Title: Proteins in enriched small extracellular vesicles from non-demented human prefrontal cortex after collagenase dissociation (1 to 256 of 512)

Frozen prefrontal cortex (Brodmann areas 8/9) from non-demented donors was pooled and digested with collagenase type 3 to release the brain-derived fluid between cells. Vesicles were then separated by size-exclusion chromatography and ultracentrifugation, and the fraction enriched in small vesicles of 150 nm or less was analysed. Collagenase cuts the collagen triple helix and is meant to leave vesicle surface proteins more intact than broader proteases.

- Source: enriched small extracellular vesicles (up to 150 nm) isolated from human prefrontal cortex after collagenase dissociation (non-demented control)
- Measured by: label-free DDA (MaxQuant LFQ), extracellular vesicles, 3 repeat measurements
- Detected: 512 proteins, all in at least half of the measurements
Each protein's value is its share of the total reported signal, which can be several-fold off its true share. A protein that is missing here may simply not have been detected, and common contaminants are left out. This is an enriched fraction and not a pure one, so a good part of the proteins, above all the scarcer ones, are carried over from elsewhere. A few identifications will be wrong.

gene	protein_id	share (%)	annotated_in
ACTG1	P63261	12	cytoplasm and cytoskeleton
CLTC	Q00610	12	cytoplasmic vesicle membrane and membrane
VCAN	P13611	4.5	secreted and extracellular space
ATP1A2	P50993	3.5	membrane and cell membrane
NCAN	O14594	3.2	secreted
SYP	P08247	2.2	cytoplasmic vesicle and secretory vesicle
SPTAN1	Q13813	2.1	cytoplasm and cytoskeleton
HAPLN2	Q9GZV7	2	secreted and extracellular space
SPTBN1	Q01082	2	cytoplasm and cytoskeleton
HAPLN1	P10915	1.9	secreted and extracellular space
GNAO1	P09471	1.8	cell membrane and membrane
ATP1A1	P05023	1.7	cell membrane and basolateral cell membrane
GPM6A	P51674	1.5	cell membrane and cell projection
ATP1B1	P05026	1.2	cell membrane and apical cell membrane
ATP1A3	P13637	1.2	cell membrane
ATP6V1A	P38606	1	cytoplasm and cytosol
TUBA1B	P68363	0.93	cytoplasm and cytoskeleton
ATP6V1B2	P21281	0.84	apical cell membrane and melanosome
PLP1	P60201	0.73	cell membrane and myelin membrane
ANXA5	P08758	0.73	
ATP6V0A1	Q93050	0.69	cytoplasmic vesicle and clathrin-coated vesicle membrane
ATP6V0D1	P61421	0.64	membrane and lysosome
HAPLN4	Q86UW8	0.58	secreted and extracellular space
TNR	Q92752	0.58	secreted and extracellular space
BCAN	Q96GW7	0.57	secreted and extracellular space
ACTC1/ACTA1/ACTA2/…	P68032	0.57	cytoplasm and cytoskeleton
SLC1A2	P43004	0.54	cell membrane
GAPDH	P04406	0.53	cytoplasm and cytosol
ANXA6	P08133	0.52	cytoplasm and melanosome
NCAM1	P13591	0.51	cell membrane and secreted
ANXA2/ANXA2P2	P07355	0.51	secreted and extracellular space
DPYSL2	Q16555	0.5	cytoplasm and cytosol
STXBP1	P61764	0.48	cytoplasm and cytosol
PKM	P14618	0.47	cytoplasm and nucleus
SLC17A7	Q9P2U7	0.46	cytoplasmic vesicle and secretory vesicle
BASP1	P80723	0.45	cell membrane and cell projection
SYT1	P21579	0.45	cytoplasmic vesicle and secretory vesicle membrane
SYNGR1	O43759	0.44	cytoplasmic vesicle and secretory vesicle
MYH9	P35579	0.44	cytoplasm and cytoskeleton
GNB1	P62873	0.43	
TUBB2A/TUBB2B	Q13885	0.42	cytoplasm and cytoskeleton
SV2A	Q7L0J3	0.42	presynapse and cytoplasmic vesicle
ATP2B2	Q01814	0.41	cell membrane and synapse
GNB2	P62879	0.4	cytoplasm and perinuclear region
GSN	P06396	0.4	cytoplasm and cytoskeleton
STX1B	P61266	0.37	membrane and nucleus
COL4A1/COL4A5	P02462	0.37	secreted and extracellular space
COL4A2	P08572	0.37	secreted and extracellular space
CNTN1	Q12860	0.35	cell membrane
RTN1	Q16799	0.34	endoplasmic reticulum and Golgi
THY1	P04216	0.33	cell membrane
ALDOA	P04075	0.32	cytoplasm and myofibril
ATP6V1C1	P21283	0.32	cytoplasmic vesicle and secretory vesicle
VSNL1	P62760	0.31	
SYNGR3	O43761	0.3	cytoplasmic vesicle and secretory vesicle
CNP	P09543	0.3	membrane and melanosome
EPHX1	P07099	0.29	microsome membrane and endoplasmic reticulum
ATP6V1E1	P36543	0.28	apical cell membrane and cytoplasmic vesicle
RTN3	O95197	0.27	endoplasmic reticulum and Golgi
HSPA8	P11142	0.26	cytoplasm and melanosome
SLC1A3	P43003	0.25	cell membrane
ENO1	P06733	0.25	cytoplasm and cell membrane
ATP2B1	P20020	0.24	cell membrane and basolateral cell membrane
YWHAE	P62258	0.24	nucleus and cytoplasm
RAC1/RAC2	P63000	0.23	cell membrane and melanosome
SV2B	Q7L1I2	0.23	cytoplasmic vesicle and secretory vesicle
ALDOC	P09972	0.23	
SNAP25	P60880	0.22	cytoplasm and perinuclear region
CD81	P60033	0.2	cell membrane and basolateral cell membrane
SRI	P30626	0.2	cytoplasm and sarcoplasmic reticulum membrane
GNG2	P59768	0.2	cell membrane
LDHB	P07195	0.19	cytoplasm and mitochondrion
YWHAZ	P63104	0.19	cytoplasm and melanosome
LAMB2	P55268	0.19	secreted and extracellular space
NPTN	Q9Y639	0.18	cell membrane and postsynaptic density
ACAN	P16112	0.18	secreted and extracellular space
APOD	P05090	0.18	secreted
HSP90AB1	P08238	0.18	cytoplasm and melanosome
SLC3A2	P08195	0.18	apical cell membrane and cell membrane
H4C1	P62805	0.18	nucleus and chromosome
HSPG2	P98160	0.17	secreted and extracellular space
PGK1	P00558	0.17	cytoplasm and cytosol
SCAMP5	Q8TAC9	0.17	cell membrane and Golgi
SLC4A1	P02730	0.17	cell membrane and basolateral cell membrane
CD9	P21926	0.17	cell membrane and membrane
ATP1B2	P14415	0.16	cell membrane
ANXA7	P20073	0.16	
GNAI2	P04899	0.16	cytoplasm and cytoskeleton
RAB1A	P62820	0.16	Golgi and endoplasmic reticulum
ACTR3	P61158	0.16	cytoplasm and cytoskeleton
TINAGL1	Q9GZM7	0.16	secreted
STX1A	Q16623	0.16	cytoplasmic vesicle and secretory vesicle
CLTA	P09496	0.16	cytoplasmic vesicle membrane and membrane
VAMP2/VAMP3	P63027	0.16	cytoplasmic vesicle and secretory vesicle
CKB	P12277	0.15	cytoplasm and cytosol
ATP6V1H	Q9UI12	0.15	cytoplasmic vesicle and clathrin-coated vesicle membrane
GDI1	P31150	0.15	cytoplasm and Golgi
MYH10	P35580	0.15	cell projection and lamellipodium
LAMC1	P11047	0.15	secreted and extracellular space
DNAJC5	Q9H3Z4	0.14	cytoplasm and cytosol
ARPC2	O15144	0.14	cytoplasm and cytoskeleton
GFAP	P14136	0.14	cytoplasm
MYO5A	Q9Y4I1	0.13	
LDHA	P00338	0.13	cytoplasm
SIRPA/SIRPB1	P78324	0.13	membrane
RPL18	Q07020	0.13	cytoplasm and cytosol
MDH1	P40925	0.13	cytoplasm and cytosol
RTN4	Q9NQC3	0.13	endoplasmic reticulum and cell membrane
ATP2A2	P16615	0.13	endoplasmic reticulum and sarcoplasmic reticulum membrane
GPM6B	Q13491	0.13	cell membrane
EEA1	Q15075	0.12	cytoplasm and early endosome membrane
ATP6V1D	Q9Y5K8	0.12	membrane and cytoplasmic vesicle
ACTR2	P61160	0.12	cytoplasm and cytoskeleton
ATP2B4	P23634	0.12	cell membrane and cell projection
CALM3/CALM2/CALM1	P0DP25	0.12	cytoplasm and cytoskeleton
MBP	P02686	0.12	myelin membrane and nucleus
RPL7	P18124	0.11	cytoplasm
S100A8	P05109	0.11	secreted and cytoplasm
RPL6	Q02878	0.11	cytoplasm and cytosol
TUBB4B	P68371	0.11	cytoplasm and cytoskeleton
ANXA1	P04083	0.11	nucleus and cytoplasm
LSAMP	Q13449	0.11	cell membrane
SYNPR	Q8TBG9	0.11	cytoplasmic vesicle and secretory vesicle
PGRMC1	O00264	0.11	microsome membrane and smooth endoplasmic reticulum membrane
PRDX1	Q06830	0.11	cytoplasm and melanosome
HSP90AA1	P07900	0.11	nucleus and cytoplasm
GOT1	P17174	0.11	cytoplasm
JUP	P14923	0.11	cell junction and adherens junction
CD47	Q08722	0.11	cell membrane
CLTB	P09497	0.1	cytoplasmic vesicle membrane and membrane
GNG7	O60262	0.1	cell membrane
RPL27	P61353	0.1	cytoplasm and cytosol
CD59	P13987	0.1	cell membrane and secreted
MYL6	P60660	0.1	
DYNC1H1	Q14204	0.1	cytoplasm and cytoskeleton
CANX	P27824	0.1	endoplasmic reticulum and mitochondrion
NFASC	O94856	0.1	cell membrane and cell junction
IGHG1	P01857	0.097	secreted and cell membrane
S100A9	P06702	0.097	secreted and cytoplasm
FTH1	P02794	0.095	cytoplasm and lysosome
ANXA11	P50995	0.094	cytoplasm and melanosome
RAB7A	P51149	0.094	cytoplasmic vesicle and phagosome membrane
RPL10A	P62906	0.093	cytoplasm
ENPP6	Q6UWR7	0.093	cell membrane
AP2B1	P63010	0.092	cell membrane and membrane
SLC30A3	Q99726	0.091	cytoplasmic vesicle and secretory vesicle
DPP6	P42658	0.091	cell membrane
ATP8A1	Q9Y2Q0	0.089	cytoplasmic vesicle and secretory vesicle
RAB2A	P61019	0.088	endoplasmic reticulum and melanosome
RPL4	P36578	0.088	cytoplasm
H2AC20/H2AC18/H2AC14/…	Q16777	0.085	nucleus and chromosome
RPL7A	P62424	0.084	cytoplasm
ENO2	P09104	0.083	cytoplasm and cell membrane
GNG3	P63215	0.083	cell membrane
CACNA2D1	P54289	0.083	membrane and cell membrane
BSG	P35613	0.082	melanosome and cell membrane
GLUD1/GLUD2	P00367	0.082	mitochondrion and endoplasmic reticulum
ANXA4	P09525	0.08	zymogen granule membrane
YWHAG	P61981	0.079	cytoplasm and cytosol
APOE	P02649	0.079	secreted and extracellular space
H2BC13/H2BC14/H2BC15/…	Q99880	0.078	nucleus and chromosome
ATP6AP1	Q15904	0.077	endoplasmic reticulum and cytoplasmic vesicle
LAMA5	O15230	0.076	secreted and extracellular space
TPI1	P60174	0.074	cytoplasm
MYL12A/MYL12B/MYL9	P19105	0.073	
HSPA1B/HSPA1A	P0DMV9	0.072	cytoplasm and cytoskeleton
GLUL	P15104	0.072	cytoplasm and cytosol
PEBP1	P30086	0.072	cytoplasm
EEF1A1P5/EEF1A1	Q5VTE0	0.072	cytoplasm
ATL1	Q8WXF7	0.072	endoplasmic reticulum and Golgi
ACTN1	P12814	0.071	cytoplasm and cytoskeleton
CDC42	P60953	0.071	cell membrane and cytoplasm
VCP	P55072	0.071	cytoplasm and cytosol
AP2A1	O95782	0.071	cell membrane and membrane
GNAS	P63092	0.071	cell membrane
RAB3A	P20336	0.07	cytoplasm and cytosol
PRNP	P04156	0.069	cell membrane and Golgi
ATP6V1G2	O95670	0.069	melanosome and cytoplasmic vesicle
PRDX6	P30041	0.068	cytoplasm and lysosome
COL6A2	P12110	0.068	secreted and extracellular space
RPL12	P30050	0.068	cytoplasm
AGRN	O00468	0.067	secreted and extracellular space
PGAM1	P18669	0.065	
SLC32A1	Q9H598	0.065	cytoplasmic vesicle membrane and presynapse
VWF	P04275	0.065	secreted and extracellular space
REEP5	Q00765	0.064	endoplasmic reticulum and sarcoplasmic reticulum membrane
PSAP	P07602	0.063	lysosome and secreted
RHOA	P61586	0.062	cell membrane and cytoplasm
RAB11B/RAB11A	Q15907	0.062	recycling endosome membrane and cytoplasmic vesicle
BCAP31	P51572	0.061	endoplasmic reticulum
IGSF8	Q969P0	0.06	cell membrane
TMT1A	Q9H8H3	0.06	lipid droplet and endoplasmic reticulum
MARCKS	P29966	0.06	cell membrane and cytoplasm
RAB10	P61026	0.059	cytoplasmic vesicle membrane and Golgi
RAB14	P61106	0.057	recycling endosome and early endosome membrane
SLC6A1	P30531	0.056	cell membrane and presynapse
GAP43	P17677	0.056	cell membrane and cell projection
COL6A3	P12111	0.055	secreted and extracellular space
UCHL1	P09936	0.054	cytoplasm and endoplasmic reticulum
UBB	B4DV12	0.054	
ITGB1	P05556	0.053	cell membrane and cell projection
TUBB4A	P04350	0.053	cytoplasm and cytoskeleton
RPLP0	P05388	0.053	nucleus and cytoplasm
NRCAM	Q92823	0.053	cell membrane and cell projection
OPCML	Q14982	0.053	cell membrane
NTM	Q9P121	0.052	cell membrane
CADM3	Q8N126	0.051	cell membrane and cell junction
RAP1A	P62834	0.051	cell membrane and cytoplasm
RAB5C	P51148	0.05	cell membrane and early endosome membrane
PTPRZ1	P23471	0.049	cell membrane and secreted
CD82	P27701	0.049	cell membrane and cytoplasmic vesicle
ARF1/ARF3	P84077	0.049	Golgi and synapse
PRDX2	P32119	0.048	cytoplasm
NEGR1	Q7Z3B1	0.048	cell membrane
SEPTIN7	Q16181	0.048	cytoplasm and chromosome
GNAI1	P63096	0.047	nucleus and cytoplasm
RALA	P11233	0.047	cell membrane and cleavage furrow
GNAQ	P50148	0.047	cell membrane and Golgi
IGHM	P01871	0.046	secreted and cell membrane
NCDN	Q9UBB6	0.045	cytoplasm and cytosol
AP2M1	Q96CW1	0.044	cell membrane and membrane
SLC44A2	Q8IWA5	0.044	cell membrane and mitochondrion
LRP1	Q07954	0.044	cell membrane and membrane
ACO2	Q99798	0.043	mitochondrion
HLA-A	P04439	0.043	cell membrane and endoplasmic reticulum
EHD1	Q9H4M9	0.042	recycling endosome membrane and early endosome membrane
SLC2A3/SLC2A14	P11169	0.042	cell membrane and perikaryon
LY6H	O94772	0.042	cell membrane
LGALS3BP	Q08380	0.041	secreted and extracellular space
ARPC4	P59998	0.041	cytoplasm and cytoskeleton
MAOB	P27338	0.041	mitochondrion
ATP1B3	P54709	0.04	apical cell membrane and basolateral cell membrane
CAT	P04040	0.04	peroxisome
CKMT1A	P12532	0.039	mitochondrion
RPLP2	P05387	0.039	
STOM	P27105	0.039	cell membrane and cytoplasm
YWHAB	P31946	0.038	cytoplasm and melanosome
TKT	P29401	0.038	
NCAM2	O15394	0.038	cell membrane
RPL36	Q9Y3U8	0.038	cytoplasm and cytosol
RHOB	P62745	0.038	late endosome membrane and cell membrane
GPI	P06744	0.037	cytoplasm and secreted
RPL13A/RPL13AP3	P40429	0.037	cytoplasm
PACSIN1	Q9BY11	0.037	cytoplasm and cell projection
ARPC3	O15145	0.036	cytoplasm and cytoskeleton
A2M	P01023	0.036	secreted
TUBA4A	P68366	0.036	cytoplasm and cytoskeleton
PRPS1	P60891	0.035	
CTSD	P07339	0.035	lysosome and melanosome
AHNAK	Q09666	0.035	nucleus
RPL30	P62888	0.035	cytoplasm
GNG12	Q9UBI6	0.034	cell membrane
PSMA7	O14818	0.034	cytoplasm and nucleus
IGHA1	P01876	0.034	secreted and cell membrane
LAMA2	P24043	0.034	secreted and extracellular space
SPTBN2	O15020	0.033	cytoplasm and cytoskeleton

Hyaluronan-binding extracellular matrix proteins typical of brain, including versican, neurocan, brevican, tenascin-R and the link proteins HAPLN1, HAPLN2 and HAPLN4, rank high alongside clathrin, Na+/K+-ATPase and V-type ATPase subunits. Synaptic vesicle proteins such as synaptophysin, SV2A, synaptotagmin-1 and VGLUT1 point to a neuronal contribution. The three replicates are technical repeats of one pooled sample from four donors.